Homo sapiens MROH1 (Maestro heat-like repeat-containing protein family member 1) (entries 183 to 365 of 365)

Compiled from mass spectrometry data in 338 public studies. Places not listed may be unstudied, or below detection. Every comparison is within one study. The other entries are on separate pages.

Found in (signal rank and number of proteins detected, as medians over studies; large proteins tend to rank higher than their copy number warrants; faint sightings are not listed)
U2OS cells  rank 4200 of 8100 (4 studies, 3900 to 6000)
Caco-2 cells  rank 3400 of 5200 (1 study)
Ishikawa cells  rank 3900 of 6800 (1 study)
liver metastasis  rank 4000 of 7000 (1 study)
MRC-5 cells  rank 3700 of 5900 (1 study)
OCI-AML3 cells  rank 3700 of 6000 (1 study)
SUM159PT cells  rank 3900 of 6400 (2 studies, 3300 to 4400)
mesenchymal stem cells  rank 4000 of 6900 (2 studies, 2800 to 5200)
SH-SY5Y cells  rank 4000 of 6800 (2 studies, 3600 to 4300)
MRC-5 cells (Homo sapiens with Simian adenovirus Y25 with Severe acute respiratory syndrome coronavirus 2)  rank 3700 of 5900 (1 study)
LX-2 cells  rank 4200 of 7300 (2 studies, 3900 to 4400)
RC-K8 cells  rank 4300 of 7800 (1 study)
memory T cells  rank 3600 of 5500 (1 study)
ME-1 cells  rank 3700 of 5800 (1 study)
MDA-MB-468 cells  rank 4400 of 8200 (2 studies, 3600 to 5300)
peripheral blood mononuclear cells  rank 3800 of 5900 (3 studies, 3100 to 4000)
jejunal enterocytes  rank 3900 of 6200 (1 study)
HCT116 cells  rank 4100 of 7000 (8 studies, middle half 3100 to 4800)
induced neurons  rank 4600 of 8700 (2 studies, 4300 to 4900)
jejunal enteroids  rank 4100 of 6700 (1 study)
TEX cells  rank 4100 of 6800 (1 study)
colorectal cancer organoids  rank 4000 of 6300 (2 studies, 3600 to 4300)
LNCaP cells  rank 4700 of 8800 (1 study)
fibroblasts (Homo sapiens with Murine respirovirus)  rank 4300 of 7300 (1 study)
brain microvascular endothelial cells  rank 4100 of 6500 (2 studies, 3500 to 4600)
COR-L24 cells  rank 4600 of 8500 (1 study)
HFFF2 cells (Homo sapiens with Human betaherpesvirus 5)  rank 4200 of 6800 (1 study)
transplanted colon organoids  rank 4100 of 6700 (1 study)
HFFF-TERT fibroblasts (Homo sapiens with human cytomegalovirus)  rank 3800 of 5800 (1 study)
iPSC-derived neural cells  rank 4600 of 8300 (1 study)
fibroblasts  rank 4400 of 7300 (1 study)
pelvis bone marrow  rank 3800 of 5500 (1 study)
LS1034 cells  rank 4600 of 7900 (1 study)
SK-MEL-28 cells  rank 5400 of 11000 (1 study)
AML cells  rank 3900 of 5700 (1 study)
iPSC-derived endothelial cells  rank 4300 of 6700 (1 study)
iPSC-derived retinal pigment epithelium  rank 4500 of 7600 (1 study)
midbrain organoids  rank 4100 of 6300 (1 study)
breast  rank 4200 of 6600 (2 studies, 3700 to 4800)
CD34+ hematopoietic stem/progenitor cells  rank 4400 of 7000 (1 study)
KG-1a cells  rank 4100 of 6000 (1 study)
Jurkat cells  rank 5000 of 8800 (2 studies, 3700 to 6200)
U-87 MG cells  rank 4700 of 7900 (2 studies, 4500 to 4900)
MM6 cells  rank 4100 of 5900 (1 study)
prostate cancer cells  rank 4900 of 8400 (2 studies, 3300 to 6500)
HT-29 cells  rank 5200 of 9400 (2 studies, 4900 to 5500)
Calu-3 cells (Homo sapiens with Severe acute respiratory syndrome coronavirus 2)  rank 4700 of 7500 (2 studies, 4200 to 5200)
SKM-1 cells  rank 4200 of 6000 (1 study)
tumor  rank 4300 of 6200 (1 study)
iPSC-derived dopaminergic neurons  rank 5100 of 8800 (1 study)
Ramos cells  rank 4500 of 6600 (1 study)
mammary xenograft tumor (Homo sapiens with Mus musculus)  rank 5100 of 8300 (1 study)
iPSC-derived cardiomyocytes  rank 5200 of 8800 (2 studies, 4000 to 6500)
TT cells  rank 5100 of 8100 (1 study)
fibroblasts (Homo sapiens with human cytomegalovirus)  rank 4600 of 6600 (1 study)
MCF10A cells  rank 4900 of 7400 (3 studies, 3200 to 6300)
cultured breast cell line  rank 4800 of 6900 (1 study)
cerebral organoids  rank 5100 of 7800 (1 study)
leukemic stem/progenitor cells  rank 5100 of 7800 (1 study)
A549 cells  rank 5400 of 8400 (2 studies, 4600 to 6100)
H441 cells  rank 5200 of 7700 (2 studies)
RKO cells  rank 5100 of 7300 (1 study)
DLD-1 cells  rank 5600 of 8900 (3 studies, 3200 to 5700)
cultured cancer cells  rank 5500 of 8300 (1 study)
mobilized peripheral blood CD34+ cells  rank 5500 of 8300 (1 study)
embryonic stem cells  rank 5700 of 8900 (1 study)
1321N1 cells  rank 6400 of 11000 (1 study)
SEM cells  rank 5600 of 8100 (1 study)
LP-1 cells  rank 5700 of 8100 (1 study)
MIA PaCa-2 cells  rank 5800 of 8600 (1 study)
embryoid bodies  rank 6000 of 9000 (1 study)
HT-1080 cells  rank 6100 of 8900 (1 study)

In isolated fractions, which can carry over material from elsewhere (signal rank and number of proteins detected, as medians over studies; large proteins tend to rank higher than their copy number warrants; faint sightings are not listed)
retinal pigment epithelium, mitochondria-enriched fraction  rank 570 of 4100 (1 study)
MDA-MB-231 cells, mitochondria  rank 500 of 2100 (1 study)
cerebral cortex, synaptoneurosomes  rank 900 of 5400 (1 study)
T47D cells, mitochondria  rank 560 of 2100 (1 study)
angular gyrus, Sarkosyl-soluble fraction  rank 1100 of 4000 (1 study)
metastatic melanoma tissue, extracellular vesicles  rank 1400 of 6000 (1 study)

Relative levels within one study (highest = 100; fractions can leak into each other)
pleura cancer cell lines 100, thyroid cancer cells 47, kidney cancer cell lines 42, breast cancer cell lines 34, down to bone cancer cell lines 17
HCC1937 cells 100, HCC70 cells 87, MCF7 cells 84, HCC1187 cells 83, down to HCC1954 cells 45
HCC2157 cells 100, MDA-MB-231 cells 64, HCC1937 cells 59, SUM185PE cells 52, down to BT-549 cells 37
foreskin fibroblasts 100, induced pluripotent stem cells 20, embryoid bodies 20
foreskin fibroblasts 100, embryoid bodies 53, embryonic stem cells 32
embryoid bodies 100, foreskin fibroblasts 96, embryonic stem cells 47
MOLM-13 cells 100, MM1 cells 82, Kasumi-1 cells 81, Mono-Mac-6 cells 77, down to RS4;11 cells 21
TALL-104 cells 100, COG-LL-355h cells 94, MHH-CALL-4 cells 79, CCRF-HSB-2 cells 64, down to HPB-ALL cells 21
HUVEC 100, iPSC-derived endothelial cells 39, induced pluripotent stem cells 8
HPAC cells 100, AsPC-1 cells 86, Panc 10.05 cells 34, SW1990 cells 4

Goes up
bleomycin (60 ug/mL, 72 h) vs DMSO control [human A549 lung adenocarcinoma cells]: 1.9-fold (n=5)
cisplatin vs dimethylformamide vehicle [human A549 lung carcinoma cells]: 1.8-fold (n=5)
osteogenic induction for 14 days vs growth medium (day 0), control shRNA cells [human ASC/TERT1 adipose-derived mesenchymal stem cells carrying a control shRNA vector]: 1.6-fold (n=3)
triple-negative breast tumor vs matched adjacent non-tumor tissue [surgically resected breast tissue from patients with triple-negative breast cancer]: 2.4-fold (n=9)
cortical organoids (IDMA medium) vs undifferentiated iPSCs [10-week cortical organoids differentiated from human induced pluripotent stem cells vs human induced pluripotent stem cells (UCLiOO017-A-1 line)]: quantified only in IDMA organoid (n=3)
cortical organoids (BrainPhys medium) vs undifferentiated iPSCs [10-week cortical organoids differentiated from human induced pluripotent stem cells vs human induced pluripotent stem cells (UCLiOO017-A-1 line)]: quantified only in BrainPhys organoid (n=3)
conversion into adipocyte-like cells vs non-converted fibroblasts [normal human dermal fibroblasts cultured in vitro]: 3.1-fold (n=6)
14 days of differentiation (PBS) vs undifferentiated [human neural stem cells differentiated in culture for 14 days vs human neural stem cells in culture]: quantified only in PBS (n=3)
embryoid body differentiation vs undifferentiated stem cells [embryoid bodies differentiated from human H9 embryonic stem cells vs human H9 embryonic stem cells]: 1.6-fold (n=3)
embryoid body differentiation vs undifferentiated stem cells [embryoid bodies differentiated from human HS980 embryonic stem cells vs human HS980 embryonic stem cells]: 2.1-fold (n=3)
gefitinib-resistant HCC827/GR vs parental HCC827 [human HCC827 lung adenocarcinoma cells]: 8.5-fold (n=3)
CSC-enriched spheroids in serum-free 3D culture vs adherent parental cells in serum-containing medium [human HCT116 colorectal cancer cells]: 3.9-fold (n=3)
PHD2 and GSTP1 double knockout vs control [human HT29 colorectal cancer cells]: 2.2-fold (n=3)
replicative senescent vs proliferative [NP-40-soluble fraction of human IMR90 lung fibroblasts]: 1.8-fold (n=4)
replicative senescent vs proliferative, both ATP-supplemented [NP-40-soluble fraction of human IMR90 lung fibroblasts]: 1.7-fold (n=4)
induced hepatocytes vs iPSCs, both control [induced hepatocytes differentiated from human iPSCs in culture vs human induced pluripotent stem cells]: quantified only in iHep control (n=5)
Ngn2-induced neurons (18 days) vs hiPSCs [human hiPSC-derived Ngn2-induced neurons vs human hiPSCs]: 24-fold (n=2)
day 2 vs day 0 of neuronal differentiation [H9 human embryonic stem cells differentiating into induced neurons by NGN2 induction]: 1.7-fold (n=2)
day 6 vs day 0 of neuronal differentiation [H9 human embryonic stem cells differentiating into induced neurons by NGN2 induction]: 1.3-fold (n=2)
day 8 vs day 0 of neuronal differentiation [H9 human embryonic stem cells differentiating into induced neurons by NGN2 induction]: 1.5-fold (n=2)
day 10 vs day 0 of neuronal differentiation [H9 human embryonic stem cells differentiating into induced neurons by NGN2 induction]: 1.8-fold (n=2)
day 12 vs day 0 of neuronal differentiation [H9 human embryonic stem cells differentiating into induced neurons by NGN2 induction]: 2.1-fold (n=2)
9 days of differentiation vs undifferentiated iPSCs [human iPSC-derived NGN2-induced glial-free excitatory neurons (igNeurons) differentiated from iPSCs]: 4.7-fold (n=3)
day 40 neurons vs undifferentiated iPSCs [human iPSC-derived NGN2-induced glial-free excitatory neurons (igNeurons) differentiated from iPSCs]: 17-fold (n=3)
day 7 of neuronal induction vs undifferentiated iPSCs [human iPSC-derived cells carrying doxycycline-inducible NGN2, cultured feeder-free]: 7.3-fold (n=3)
day 14 of neuronal induction vs undifferentiated iPSCs [human iPSC-derived cells carrying doxycycline-inducible NGN2, cultured feeder-free]: 9.2-fold (n=3)
day 60 vs day 5 of maturation, cTnC D65A mutant [human iPSC-derived cardiomyocytes]: 4.6-fold (n=3)
iPSC-derived endothelial cells (day 21) vs undifferentiated iPSCs [human iPSC-derived endothelial cells vs human induced pluripotent stem cells]: 3.9-fold (n=3)
day 17 of differentiation vs day 0 [human induced pluripotent stem cells differentiated into keratinocytes in culture]: 5.8-fold (n=5)
day 9 of differentiation vs day 0 iPSCs [human Ff-I01 iPSCs differentiated into hepatocyte-like cells in 2D culture]: 1.9-fold (n=3)
day 11 of differentiation vs day 0 iPSCs [human Ff-I01 iPSCs differentiated into hepatocyte-like cells in 2D culture]: 2.6-fold (n=3)
day 13 of differentiation vs day 0 iPSCs [human Ff-I01 iPSCs differentiated into hepatocyte-like cells in 2D culture]: 3.7-fold (n=3)
day 17 of differentiation vs day 0 iPSCs [human Ff-I01 iPSCs differentiated into hepatocyte-like cells in 2D culture]: 5.4-fold (n=2)
day 21 of differentiation vs day 0 iPSCs [human Ff-I01 iPSCs differentiated into hepatocyte-like cells in 2D culture]: 10-fold (n=3)
basal-out suspension culture vs Matrigel culture, both in differentiation medium for 6 days [human jejunal enteroids derived from adult stem cells]: 1.7-fold (n=4)
erdafitinib-resistant vs parental [human JMSU1 bladder cancer cells]: 1.6-fold (n=3)
LIN28A overexpression vs empty vector [human K562 cells stably transduced with a lentiviral vector]: 1.7-fold (n=3)
hypoxia (1% O2, 48 h) then 5-day normoxic recovery vs normoxia at day 25 [iPSC-derived kidney organoids at day 25 of differentiation]: 1.6-fold (n=4)
hepatocellular carcinoma tumor vs adjacent non-tumor tissue [liver tissue from patients with hepatocellular carcinoma]: 4.9-fold (n=124)
day 15 of differentiation vs day 0, wild type [human LUHMES cells differentiated towards neurons in culture]: quantified only in WT day 15 (n=3)
TGF-β1 (10 days) vs untreated [human MCF10A cells]: 2-fold (n=2)
STARD7 shRNA knockdown vs control shRNA [human MCF7 breast cancer cells]: 1.5-fold (n=3)
long-term estrogen-deprived (LTED) vs parental, both serum-starved and unstimulated [human MCF7 breast cancer cells]: 1.6-fold (n=3)
long-term estrogen-deprived (LTED) cells in their own estrogen-free medium vs parental cells in normal medium [human MCF7 breast cancer cells]: 2.5-fold (n=3)
long-term estrogen deprivation vs parental regular medium [human MCF7 breast cancer cells]: 2.6-fold (n=3)
palbociclib (7 days) vs DMSO, in serum-containing medium [human MDA-MB-231 breast cancer cells]: 2.4-fold (n=2)
palbociclib (7 days) vs DMSO, serum-free medium for the last 24 h [human MDA-MB-231 breast cancer cells]: 2.3-fold (n=3)
palbociclib (7 days) vs DMSO [serum-free culture medium of human MDA-MB-231 breast cancer cells]: 1.4-fold (n=3)
radioresistant vs parental (radiosensitive) [human MDA-MB-231 triple-negative breast cancer cells]: 3.9-fold (n=3)
doxycycline-induced CDS2 knockout vs DMSO vehicle [human OMM2.5 uveal melanoma cells expressing Cas9 with a doxycycline-inducible CDS2 sgRNA]: 1.6-fold (n=3)
RMC-7977 (168 h) vs DMSO [human PANC-1 pancreatic cancer cells]: 2.8-fold (n=3)
sotorasib plus JWJ-01-306 vs sotorasib alone (3 days) [human pancreatic ductal adenocarcinoma cells]: 2-fold (n=3)
sotorasib (5 days) vs DMSO [human pancreatic ductal adenocarcinoma cells]: 1.7-fold (n=3)
JWJ-01-306 (5 days) vs DMSO [human pancreatic ductal adenocarcinoma cells]: 1.7-fold (n=3)
PC3 prostate cancer cells vs benign RWPE-1 cells, both in MEM [human PC3 prostate cancer cells vs human RWPE-1 benign prostate epithelial cells]: 2.8-fold (n=3)
differentiated vs undifferentiated, wild type [human SH-SY5Y neuroblastoma cells]: 1.7-fold (n=3)
differentiation for 10 days vs undifferentiated, wild type [human SH-SY5Y neuroblastoma cells]: 2.8-fold (n=3)

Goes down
EBV infection (2 days) vs uninfected [primary B cells isolated from human peripheral blood and cultured]: 1.5-fold (n=3)
EBV infection (4 days) vs uninfected [primary B cells isolated from human peripheral blood and cultured]: 1.6-fold (n=3)
EBV infection (7 days) vs uninfected [primary B cells isolated from human peripheral blood and cultured]: 1.6-fold (n=3)
ancestral SARS-CoV-2 (7 days) vs UV-inactivated ancestral virus [human Calu-3 lung adenocarcinoma cells]: 1.3-fold (n=3)
ancestral SARS-CoV-2 (7 days) vs not infected [human Calu-3 lung adenocarcinoma cells]: 1.3-fold (n=3)
alpha variant SARS-CoV-2 (7 days) vs not infected [human Calu-3 lung adenocarcinoma cells]: 1.3-fold (n=3)
covalent PIN1 inhibitor CL41 vs DMSO [cultured human cells]: 1.5-fold (n=2)
cerebral amyloid angiopathy vs non-demented controls (Braak 0-3) [frontal cortex tissue homogenates from human donors]: 1.6-fold (n=5)
DMAG-17 (3 days) vs untreated [proliferative early-passage human IMR90 lung fibroblasts]: 1.8-fold (n=3)
iPSC 201B7 vs parental dermal fibroblasts [human induced pluripotent stem cells 201B7 vs human dermal fibroblasts HDF1388 in culture]: 4.9-fold (n=3)
day 10 of neuronal differentiation vs undifferentiated iPSCs [human KOLF2.1J iPSCs differentiated into neurons in culture]: 1.9-fold (n=5)
day 14 of neuronal differentiation vs undifferentiated iPSCs [human KOLF2.1J iPSCs differentiated into neurons in culture]: 2.7-fold (n=5)
day 21 of neuronal differentiation vs undifferentiated iPSCs [human KOLF2.1J iPSCs differentiated into neurons in culture]: 2.4-fold (n=5)
day 28 of neuronal differentiation vs undifferentiated iPSCs [human KOLF2.1J iPSCs differentiated into neurons in culture]: 2.1-fold (n=5)
LNCaP prostate cancer cells vs benign RWPE-1 cells, both in MEM [human LNCaP prostate cancer cells vs human RWPE-1 benign prostate epithelial cells]: 2-fold (n=3)
co-culture with neural progenitor cells vs spheroids alone [human MCF-7 breast cancer cells FACS-sorted from 3D spheroids]: 1.4-fold (n=4)
Melbourne Medium vs conventional DMEM, both in 2D culture [human MDA-MB-231 breast cancer cells]: 1.7-fold (n=4)
CAF-induced MDSC vs immature dendritic cells [monocyte-derived myeloid cells from healthy human blood donors]: 1.6-fold (n=3)
DNMT3L knockout vs wild type [chromatin-enriched fraction of human H9 naive pluripotent stem cells]: 2.1-fold (n=3)
Parkinson's disease vs aged controls without neurological disease [prefrontal cortex grey matter (Brodmann area 9) of adult men]: 4.1-fold (n=14)
diclofenac (6 h) vs untreated [primary human hepatocytes in culture]: 4.3-fold (n=3)
signet ring carcinoma cells vs non-cancerous epithelial cells [laser-microdissected cells from formalin-fixed prostate tissue of a patient with signet ring cell carcinoma]: 2.4-fold (n=3)
JNJ-64619178 plus indisulam (96 h) vs DMSO [human PSN1 pancreatic cancer cells]: 4.2-fold (n=8)
32 °C vs 37 °C in non-silencing control cells [human U-2 OS osteosarcoma cells]: 1.5-fold (n=4)
39 °C vs 37 °C in non-silencing control cells [human U-2 OS osteosarcoma cells]: 1.5-fold (n=4)
32 °C vs 37 °C in CPSF6 knockdown cells [human U-2 OS osteosarcoma cells]: 1.6-fold (n=4)

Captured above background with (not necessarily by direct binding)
Flag-UBL3 pull-down vs Flag empty vector [anti-FLAG pull-downs from human MDA-MB-231 cells]: quantified only in Flag-UBL3 (n=3)
IFNAR2-TurboID vs Lyn11-GFP-TurboID, both with IFN-α2 for 20 min [streptavidin pull-downs of biotinylated proteins from human MRC-5/hTERT lung fibroblasts expressing TurboID fusions]: quantified only in IFNAR2 20 min (n=3)

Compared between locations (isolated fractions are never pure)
nucleus vs cytosol, resting cells [Homo sapiens CD4+ T cells]: 3.4-fold lower (n=3)
membrane/organelle fraction vs cytosol, resting cells [Homo sapiens CD4+ T cells]: 2.9-fold lower (n=3)
fibroblasts vs iPSCs [Homo sapiens]: 4.6-fold higher (n=3)
foreskin fibroblasts vs H9 embryonic stem cells [Homo sapiens]: 3-fold higher (n=3)
foreskin fibroblasts vs HS980 embryonic stem cells [Homo sapiens]: 2-fold higher (n=3)
hepatic stellate cells vs hepatocytes [Homo sapiens]: 9.6-fold higher (n=3)
HUVECs vs iPSCs [Homo sapiens]: 8.3-fold higher (n=3)
KURAMOCHI vs OVSAHO cells [Homo sapiens]: 2.9-fold higher (n=6)
KURAMOCHI vs NIHOVCAR3 cells [Homo sapiens]: 3.5-fold higher (n=6)
liver sinusoidal endothelial cells vs hepatocytes [Homo sapiens]: 9-fold higher (n=3)